## Homo sapiens KLB – Beta-klotho

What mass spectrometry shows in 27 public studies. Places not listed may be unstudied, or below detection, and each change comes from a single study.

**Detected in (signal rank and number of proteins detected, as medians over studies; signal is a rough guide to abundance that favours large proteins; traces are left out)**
• Huh7 cells (Homo sapiens with SARS coronavirus)  rank 1500 of 6500 (1 study)
• cultured adipocytes  rank 2300 of 6000 (1 study)
• Huh7 cells (Homo sapiens with MERS coronavirus)  rank 2600 of 6900 (1 study)
• HepG2 cells  rank 3200 of 7900 (8 studies, middle half 2800 to 3900)
• HT-1080 cells  rank 3800 of 8200 (1 study)
• Huh7 cells  rank 3800 of 7900 (6 studies, 1900 to 4800)
• HaCaT cells  rank 4000 of 8400 (1 study)
• low-grade serous ovarian carcinoma cell lines  rank 3700 of 5500 (1 study)
• induced hepatocytes  rank 3800 of 5900 (1 study)
• Huh7 cells (Homo sapiens with Severe acute respiratory syndrome coronavirus 2)  rank 4400 of 7600 (1 study)
• A673 cells  rank 4300 of 6300 (1 study)

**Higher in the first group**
• rosiglitazone vs solvent control [adipocytes differentiated in culture from stromal vascular fraction cells of human subcutaneous adipose tissue]: quantified only in rosiglitazone (n=7)
• 10 mM FAC vs untreated [human Huh7 hepatoma cells]: 2.1x (n=4)
• 10 mM FAC with copper vs untreated [human Huh7 hepatoma cells]: 2x (n=4)
• induced hepatocytes vs iPSCs, both control [induced hepatocytes differentiated from human iPSCs in culture vs human induced pluripotent stem cells]: quantified only in iHep control (n=5)
• day 11 of differentiation vs day 0 iPSCs [human Ff-I01 iPSCs differentiated into hepatocyte-like cells in 2D culture]: 4.6x (n=3)
• day 13 of differentiation vs day 0 iPSCs [human Ff-I01 iPSCs differentiated into hepatocyte-like cells in 2D culture]: 21x (n=3)
• day 17 of differentiation vs day 0 iPSCs [human Ff-I01 iPSCs differentiated into hepatocyte-like cells in 2D culture]: 24x (n=2)
• day 21 of differentiation vs day 0 iPSCs [human Ff-I01 iPSCs differentiated into hepatocyte-like cells in 2D culture]: 19x (n=3)
• 10 µM TBBPS vs DMSO (8 days) [in vitro differentiated human SGBS adipocytes]: 1.5x (n=4)

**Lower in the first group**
• acetaminophen plus interleukin-6 vs interleukin-6 alone [human HepG2 hepatoma cells]: 1.8x (n=3)
• diclofenac plus interleukin-6 vs interleukin-6 alone [human HepG2 hepatoma cells]: 2.1x (n=3)
• acetaminophen vs DMSO vehicle [human HepG2 hepatoma cells]: 1.5x (n=3)
• diclofenac vs DMSO vehicle [human HepG2 hepatoma cells]: 1.8x (n=3)
• DFX (iron chelator) treatment vs untreated [human HepG2 cells]: 2x (n=3)
• MERS-CoV infection (24 h) vs mock [human Huh7 hepatoma cells]: 1.5x (n=3)
• Zika virus infection vs mock, in empty-vector control cells [human Huh7.5 hepatoma cells transduced with lentivirus]: quantified only in control mock (n=4)
• IFN-γ (24 h) vs no IFN-γ, both with PTP4A1 siRNA [human NCI-H1944 lung adenocarcinoma cells]: 1.5x (n=3)
• 10 µM TBBPA vs DMSO (8 days) [in vitro differentiated human SGBS adipocytes]: 7.4x (n=4)
• 10 µM TCBPA vs DMSO (8 days) [in vitro differentiated human SGBS adipocytes]: 4.2x (n=4)

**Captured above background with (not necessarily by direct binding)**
• wild-type envelope pull-down vs control pull-down [anti-FLAG pull-downs from human Huh7 cells expressing FLAG-tagged dengue virus envelope protein]: quantified only in Huh7 WT E (n=3)
• E273T envelope pull-down vs control pull-down [anti-FLAG pull-downs from human Huh7 cells expressing FLAG-tagged dengue virus envelope protein]: quantified only in Huh7 E273T (n=3)

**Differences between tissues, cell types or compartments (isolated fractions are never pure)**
• primary adipocytes vs stromal vascular fraction [Homo sapiens]: 2.3x higher (n=7)